## ENO2 (phosphopyruvate hydratase) in Felis catus

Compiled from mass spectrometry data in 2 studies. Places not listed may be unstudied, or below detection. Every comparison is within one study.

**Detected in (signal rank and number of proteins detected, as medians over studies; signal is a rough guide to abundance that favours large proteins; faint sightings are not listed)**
brain  #12 of 1300 (1 study)
skeletal muscle  #150 of 2100 (1 study)
connective tissue  #700 of 1800 (1 study)